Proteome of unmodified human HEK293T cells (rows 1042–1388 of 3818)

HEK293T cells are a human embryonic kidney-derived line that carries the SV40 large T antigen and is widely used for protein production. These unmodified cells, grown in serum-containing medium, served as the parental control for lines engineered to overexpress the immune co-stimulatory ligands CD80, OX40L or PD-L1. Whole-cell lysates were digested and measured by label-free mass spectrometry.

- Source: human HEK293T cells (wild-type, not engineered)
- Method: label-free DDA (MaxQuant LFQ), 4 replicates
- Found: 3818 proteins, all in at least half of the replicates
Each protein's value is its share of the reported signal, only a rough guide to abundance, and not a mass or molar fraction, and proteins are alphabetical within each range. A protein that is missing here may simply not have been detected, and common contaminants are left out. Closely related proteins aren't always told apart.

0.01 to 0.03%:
- ABHD14B, Putative protein-lysine deacylase ABHD14B
- ACAD9, Complex I assembly factor ACAD9, mitochondrial
- ACO1, Cytoplasmic aconitate hydratase
- ACP1, Low molecular weight phosphotyrosine protein phosphatase
- ACTN1, Alpha-actinin-1
- ADD1, Alpha-adducin
- ADI1, Acireductone dioxygenase
- AGL, Glycogen debranching enzyme
- AGPS, Alkyldihydroxyacetonephosphate synthase, peroxisomal
- AHNAK, Neuroblast differentiation-associated protein AHNAK
- AIMP2, Aminoacyl tRNA synthase complex-interacting multifunctional protein 2
- AK1, Adenylate kinase isoenzyme 1
- AKAP12, A-kinase anchor protein 12
- AP1B1, AP-1 complex subunit beta-1
- AP1M1, AP-1 complex subunit mu-1
- AP3B1, AP-3 complex subunit beta-1
- APMAP, Adipocyte plasma membrane-associated protein
- ARPC2, Actin-related protein 2/3 complex subunit 2
- ARPC3, Actin-related protein 2/3 complex subunit 3
- ATP5PF, ATP synthase peripheral stalk subunit F6, mitochondrial
- ATP6V1B2, V-type proton ATPase subunit B, brain isoform
- BASP1, Brain acid soluble protein 1
- BCCIP, BRCA2 and CDKN1A-interacting protein
- BLVRA, Biliverdin reductase A
- BTF3L4, Transcription factor BTF3 homolog 4
- CALD1, Caldesmon
- CAPN2, Calpain-2 catalytic subunit
- CAPZA2, F-actin-capping protein subunit alpha-2
- CARM1, Histone-arginine methyltransferase CARM1
- CARS1, Cysteine--tRNA ligase, cytoplasmic
- CCAR1, Cell division cycle and apoptosis regulator protein 1
- CDC42, Cell division control protein 42 homolog
- CDK2, Cyclin-dependent kinase 2
- CDK4, Cyclin-dependent kinase 4
- CFDP1, Craniofacial development protein 1
- CIAPIN1, Anamorsin
- CIRBP, Cold-inducible RNA-binding protein
- CLPB, Mitochondrial disaggregase
- CLTB, Clathrin light chain B
- CLUH, Clustered mitochondria homolog
- CMPK1, UMP-CMP kinase
- CNDP2, Cytosolic non-specific dipeptidase
- CNN3, Calponin-3
- CNOT1, CCR4-NOT transcription complex subunit 1
- COPG2, Coatomer subunit gamma-2
- COPS6, COP9 signalosome complex subunit 6
- CORO1B, Coronin-1B
- CPNE1, Copine-1
- CSNK2A2, Casein kinase II subunit alpha'
- CSTF1, Cleavage stimulation factor subunit 1
- CSTF2, Cleavage stimulation factor subunit 2
- CSTF3, Cleavage stimulation factor subunit 3
- CTBP2, C-terminal-binding protein 2
- CTNNB1, Catenin beta-1
- CTSD, Cathepsin D
- CYRIB, CYFIP-related Rac1 interactor B
- CZIB, CXXC motif containing zinc binding protein
- DBNL, Drebrin-like protein
- DDX23, Probable ATP-dependent RNA helicase DDX23
- DDX39A, ATP-dependent RNA helicase DDX39A
- DDX42, ATP-dependent RNA helicase DDX42
- DHFR, Dihydrofolate reductase
- DNAAF5, Dynein axonemal assembly factor 5
- DOCK7, Dedicator of cytokinesis protein 7
- DPM1, Dolichol-phosphate mannosyltransferase subunit 1
- DRG1, Developmentally-regulated GTP-binding protein 1
- DSP, Desmoplakin
- DSTN, Destrin
- ECPAS, Proteasome adapter and scaffold protein ECM29
- EIF2A, Eukaryotic translation initiation factor 2A
- ELP1, Elongator complex protein 1
- EPB41L3, Band 4.1-like protein 3
- ESYT1, Extended synaptotagmin-1
- EXOSC10, Exosome complex component 10
- FAM136A, Protein FAM136A
- FANCI, Fanconi anemia group I protein
- FLOT2, Flotillin-2
- FTSJ3, pre-rRNA 2'-O-ribose RNA methyltransferase FTSJ3
- FUCA2, Plasma alpha-L-fucosidase
- FXR1, RNA-binding protein FXR1
- GALK1, Galactokinase
- GATAD2B, Transcriptional repressor p66-beta
- GEMIN5, Gem-associated protein 5
- GFPT1, Glutamine--fructose-6-phosphate aminotransferase [isomerizing] 1
- GNAS, Guanine nucleotide-binding protein G(s) subunit alpha isoforms short
- GNPDA1, Glucosamine-6-phosphate deaminase 1
- GRWD1, Glutamate-rich WD repeat-containing protein 1
- GTF2F2, General transcription factor IIF subunit 2
- H3-7, Histone H3-7
- HEATR1, HEAT repeat-containing protein 1
- HIBADH, 3-hydroxyisobutyrate dehydrogenase, mitochondrial
- IDE, Insulin-degrading enzyme
- IGF2BP2, Insulin-like growth factor 2 mRNA-binding protein 2
- IGF2R, Cation-independent mannose-6-phosphate receptor
- ITPA, Inosine triphosphate pyrophosphatase
- KPNA4, Importin subunit alpha-3
- LMAN2, Vesicular integral-membrane protein VIP36
- LRRC40, Leucine-rich repeat-containing protein 40
- LSM3, U6 snRNA-associated Sm-like protein LSm3
- MCTS1, Malignant T-cell-amplified sequence 1
- MDC1, Mediator of DNA damage checkpoint protein 1
- MDN1, Midasin
- MRPS22, Small ribosomal subunit protein mS22
- MTHFD1L, Monofunctional C1-tetrahydrofolate synthase, mitochondrial
- MYDGF, Myeloid-derived growth factor
- MYG1, MYG1 exonuclease
- MYO6, Unconventional myosin-VI
- NAA50, N-alpha-acetyltransferase 50
- NAPA, Alpha-soluble NSF attachment protein
- NAT10, RNA cytidine acetyltransferase
- NDRG1, Protein NDRG1
- NDUFS2, NADH dehydrogenase [ubiquinone] iron-sulfur protein 2, mitochondrial
- NEDD8-MDP1, Magnesium-dependent phosphatase 1
- NHERF1, Na(+)/H(+) exchange regulatory cofactor NHE-RF1
- NIPSNAP1, Protein NipSnap homolog 1
- NIT2, Omega-amidase NIT2
- NOC2L, Nucleolar complex protein 2 homolog
- NOMO2/NOMO3, BOS complex subunit NOMO2
- NPM3, Nucleoplasmin-3
- NT5DC1, 5'-nucleotidase domain-containing protein 1
- NUP133, Nuclear pore complex protein Nup133
- NUP98, Nuclear pore complex protein Nup98-Nup96
- OGDH, 2-oxoglutarate dehydrogenase complex component E1
- OXSR1, Serine/threonine-protein kinase OSR1
- PAPSS1, Bifunctional 3'-phosphoadenosine 5'-phosphosulfate synthase 1
- PDS5A, Sister chromatid cohesion protein PDS5 homolog A
- PFKM, ATP-dependent 6-phosphofructokinase, muscle type
- PFN2, Profilin-2
- PGM2, Phosphopentomutase
- PGM3, Phosphoacetylglucosamine mutase
- PGP, Glycerol-3-phosphate phosphatase
- PGRMC1, Membrane-associated progesterone receptor component 1
- PHF5A, PHD finger-like domain-containing protein 5A
- PHPT1, 14 kDa phosphohistidine phosphatase
- PIN4, Peptidyl-prolyl cis-trans isomerase NIMA-interacting 4
- PLEC, Plectin
- PLIN3, Perilipin-3
- PLOD2, Procollagen-lysine,2-oxoglutarate 5-dioxygenase 2
- PMPCA, Mitochondrial-processing peptidase subunit alpha
- PNPT1, Polyribonucleotide nucleotidyltransferase 1, mitochondrial
- POLR2A, DNA-directed RNA polymerase II subunit RPB1
- PPP2R2A, Serine/threonine-protein phosphatase 2A 55 kDa regulatory subunit B alpha isoform
- PRPF40A, Pre-mRNA-processing factor 40 homolog A
- PRPS2, Ribose-phosphate pyrophosphokinase 2
- PSMD9, 26S proteasome non-ATPase regulatory subunit 9
- PYGB, Glycogen phosphorylase, brain form
- RAD21, Double-strand-break repair protein rad21 homolog
- RAE1, mRNA export factor RAE1
- RANBP3, Ran-binding protein 3
- RBM10, RNA-binding protein 10
- RECQL, ATP-dependent DNA helicase Q1
- RFC2, Replication factor C subunit 2
- RFC3, Replication factor C subunit 3
- RFC5, Replication factor C subunit 5
- RNPS1, RNA-binding protein with serine-rich domain 1
- RRP1B, Ribosomal RNA processing protein 1 homolog B
- S100A13, Protein S100-A13
- SAMHD1, Deoxynucleoside triphosphate triphosphohydrolase SAMHD1
- SAP18, Histone deacetylase complex subunit SAP18
- SART1, U4/U6.U5 tri-snRNP-associated protein 1
- SCFD1, Sec1 family domain-containing protein 1
- SCRN1, Secernin-1
- SEC24C, Protein transport protein Sec24C
- SF3B5, Splicing factor 3B subunit 5
- SF3B6, Splicing factor 3B subunit 6
- SH3GL1, Endophilin-A2
- SKIC8, Superkiller complex protein 8
- SLC25A1, Tricarboxylate transport protein, mitochondrial
- SLK, STE20-like serine/threonine-protein kinase
- SNRPB2, U2 small nuclear ribonucleoprotein B''
- SNX6, Sorting nexin-6
- SON, Protein SON
- SRPK1, SRSF protein kinase 1
- SRRM1, Serine/arginine repetitive matrix protein 1
- SSBP1, Single-stranded DNA-binding protein, mitochondrial
- STK26, Serine/threonine-protein kinase 26
- STRBP, Spermatid perinuclear RNA-binding protein
- STUB1, E3 ubiquitin-protein ligase CHIP
- SUCLA2, Succinate--CoA ligase [ADP-forming] subunit beta, mitochondrial
- SUCLG1, Succinate--CoA ligase [ADP/GDP-forming] subunit alpha, mitochondrial
- SUCLG2, Succinate--CoA ligase [GDP-forming] subunit beta, mitochondrial
- SUPT6H, Transcription elongation factor SPT6
- SYMPK, Symplekin
- TCEA1, Transcription elongation factor A protein 1
- TFAM, Transcription factor A, mitochondrial
- THOC2, THO complex subunit 2
- THOP1, Thimet oligopeptidase
- TIAL1, Nucleolysin TIAR
- TIMM8A, Mitochondrial import inner membrane translocase subunit Tim8 A
- TMA7, Translation machinery-associated protein 7
- TMED10, Transmembrane emp24 domain-containing protein 10
- TMSB4X, Thymosin beta-4
- TMX1, Thioredoxin-related transmembrane protein 1
- TOMM22, Mitochondrial import receptor subunit TOM22 homolog
- TOMM34, Mitochondrial import receptor subunit TOM34
- TRA2A, Transformer-2 protein homolog alpha
- TRIP13, Pachytene checkpoint protein 2 homolog
- TRMT10C, tRNA methyltransferase 10 homolog C
- TRMT112, Multifunctional methyltransferase subunit TRM112-like protein
- TSFM, Elongation factor Ts, mitochondrial
- TUBB6, Tubulin beta-6 chain
- TUBG1/TUBG2, Tubulin gamma-1 chain
- TWF2, Twinfilin-2
- TXN2, Thioredoxin, mitochondrial
- TXNDC12, Thioredoxin domain-containing protein 12
- TXNL1, Thioredoxin-like protein 1
- UBA3, NEDD8-activating enzyme E1 catalytic subunit
- UBE2K, Ubiquitin-conjugating enzyme E2 K
- UBQLN1, Ubiquilin-1
- UBTF, Nucleolar transcription factor 1
- UGGT1, UDP-glucose:glycoprotein glucosyltransferase 1
- UQCRB, Cytochrome b-c1 complex subunit 7
- VAPB, Vesicle-associated membrane protein-associated protein B/C
- VPS26A, Vacuolar protein sorting-associated protein 26A
- VRK1, Serine/threonine-protein kinase VRK1
- VTA1, Vacuolar protein sorting-associated protein VTA1 homolog
- WDHD1, WD repeat and HMG-box DNA-binding protein 1
- WDR12, Ribosome biogenesis protein WDR12
- WDR43, WD repeat-containing protein 43
- WDR82, WD repeat-containing protein 82
- ZC3H15, Zinc finger CCCH domain-containing protein 15
- ZC3HAV1, Zinc finger CCCH-type antiviral protein 1
- ZC3HAV1L, Zinc finger CCCH-type antiviral protein 1-like
- ZFR, Zinc finger RNA-binding protein
- ZRANB2, Zinc finger Ran-binding domain-containing protein 2
- ZYX, Zyxin

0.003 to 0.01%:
- ADK, Adenosine kinase
- AP1G1, AP-1 complex subunit gamma-1
- AP3D1, AP-3 complex subunit delta-1
- APPL1, DCC-interacting protein 13-alpha
- AQR, RNA helicase aquarius
- ARF4, ADP-ribosylation factor 4
- ARPC1B, Actin-related protein 2/3 complex subunit 1B
- ATOX1, Copper transport protein ATOX1
- BLVRB, Flavin reductase (NADPH)
- BOP1, Ribosome biogenesis protein BOP1
- BYSL, Bystin
- CAPN1, Calpain-1 catalytic subunit
- CAPNS1, Calpain small subunit 1
- CARHSP1, Calcium-regulated heat-stable protein 1
- CDK5, Cyclin-dependent kinase 5
- CEBPZ, CCAAT/enhancer-binding protein zeta
- CENPV, Centromere protein V
- CEP170, Centrosomal protein of 170 kDa
- CLINT1, Clathrin interactor 1
- COPZ1, Coatomer subunit zeta-1
- COX17, Cytochrome c oxidase copper chaperone
- CPSF1, Cleavage and polyadenylation specificity factor subunit 1
- CPSF7, Cleavage and polyadenylation specificity factor subunit 7
- CRYZ, Quinone oxidoreductase
- CTNNBL1, Beta-catenin-like protein 1
- DDX41, Probable ATP-dependent RNA helicase DDX41
- DDX47, Probable ATP-dependent RNA helicase DDX47
- DDX50, ATP-dependent RNA helicase DDX50
- DPP3, Dipeptidyl peptidase 3
- DR1, Protein Dr1
- EBNA1BP2, Probable rRNA-processing protein EBP2
- ECI2, Enoyl-CoA delta isomerase 2
- EIF3J, Eukaryotic translation initiation factor 3 subunit J
- EIF4A2, Eukaryotic initiation factor 4A-II
- EML4, Echinoderm microtubule-associated protein-like 4
- FAM162A, Protein FAM162A
- FAM98B, Protein FAM98B
- FKBP5, Peptidyl-prolyl cis-trans isomerase FKBP5
- GAPVD1, GTPase-activating protein and VPS9 domain-containing protein 1
- GLS, Glutaminase kidney isoform, mitochondrial
- GLUL, Glutamine synthetase
- GSR, Glutathione reductase, mitochondrial
- GSTK1, Glutathione S-transferase kappa 1
- GTPBP4, GTP-binding protein 4
- H1-2, Histone H1.2
- HELLS, Lymphoid-specific helicase
- HEXB, Beta-hexosaminidase subunit beta
- HMGA1, High mobility group protein HMG-I/HMG-Y
- HSDL2, Hydroxysteroid dehydrogenase-like protein 2
- HSPBP1, Hsp70-binding protein 1
- IDH3G, Isocitrate dehydrogenase [NAD] subunit gamma, mitochondrial
- IK, Protein Red
- ILKAP, Integrin-linked kinase-associated serine/threonine phosphatase 2C
- ISOC1, Isochorismatase domain-containing protein 1
- JUP, Junction plakoglobin
- KIF11, Kinesin-like protein KIF11
- KIF2A, Kinesin-like protein KIF2A
- KPNA3, Importin subunit alpha-4
- LANCL1, Glutathione S-transferase LANCL1
- LIN7C, Protein lin-7 homolog C
- LRBA, Lipopolysaccharide-responsive and beige-like anchor protein
- MACROD1, ADP-ribose glycohydrolase MACROD1
- MAD2L1, Mitotic spindle assembly checkpoint protein MAD2A
- MAPK3, Mitogen-activated protein kinase 3
- MCCC2, Methylcrotonoyl-CoA carboxylase beta chain, mitochondrial
- METAP1, Methionine aminopeptidase 1
- MOV10, Helicase MOV-10
- MRTO4, mRNA turnover protein 4 homolog
- MTDH, Protein LYRIC
- MYO1C, Unconventional myosin-Ic
- NCKAP1, Nck-associated protein 1
- NEK9, Serine/threonine-protein kinase Nek9
- NKRF, NF-kappa-B-repressing factor
- NOP2, 28S rRNA (cytosine(4447)-C(5))-methyltransferase
- NTMT1, N-terminal Xaa-Pro-Lys N-methyltransferase 1
- NUP214, Nuclear pore complex protein Nup214
- OGA, Protein O-GlcNAcase
- PAPOLA, Poly(A) polymerase alpha
- PDCD4, Programmed cell death protein 4
- PEA15, Astrocytic phosphoprotein PEA-15
- PFDN6, Prefoldin subunit 6
- PMPCB, Mitochondrial-processing peptidase subunit beta
- POLR1C, DNA-directed RNA polymerases I and III subunit RPAC1
- PPIF, Peptidyl-prolyl cis-trans isomerase F, mitochondrial
- PPME1, Protein phosphatase methylesterase 1
- PPP1CB, Serine/threonine-protein phosphatase PP1-beta catalytic subunit
- PRPF31, U4/U6 small nuclear ribonucleoprotein Prp31
- PRRC2A, Protein PRRC2A
- PSME2, Proteasome activator complex subunit 2
- RFC4, Replication factor C subunit 4
- RPP30, Ribonuclease P protein subunit p30
- RPRD1B, Regulation of nuclear pre-mRNA domain-containing protein 1B
- RPS29, Small ribosomal subunit protein uS14
- RPS6KA1, Ribosomal protein S6 kinase alpha-1
- S100A11, Protein S100-A11
- SACM1L, Phosphatidylinositol-3-phosphatase SAC1
- SDCBP, Syntenin-1
- SH3BGRL, Adapter SH3BGRL
- SH3GLB1, Endophilin-B1
- SMARCA4, SWI/SNF-related matrix-associated actin-dependent regulator of chromatin subfamily A member 4
- SNX5, Sorting nexin-5
- SRSF5, Serine/arginine-rich splicing factor 5
- STAG2, Cohesin subunit SA-2
- SUPT5H, Transcription elongation factor SPT5
- TACO1, Translational activator of cytochrome c oxidase 1
- TBCD, Tubulin-specific chaperone D
- TES, Testin
- TFG, Protein TFG
- TIMM50, Mitochondrial import inner membrane translocase subunit TIM50
- TIMM8B, Mitochondrial import inner membrane translocase subunit Tim8 B
- TMED2, Transmembrane emp24 domain-containing protein 2
- TMEM33, Transmembrane protein 33
- TSNAX, Translin-associated protein X
- UBE2C, Ubiquitin-conjugating enzyme E2 C
- UBR4, E3 ubiquitin-protein ligase UBR4
- UTP14A, U3 small nucleolar RNA-associated protein 14 homolog A
- VAMP3, Vesicle-associated membrane protein 3
- VAPA, Vesicle-associated membrane protein-associated protein A
- WDR18, WD repeat-containing protein 18
- XPOT, Exportin-T
- ZC3H14, Zinc finger CCCH domain-containing protein 14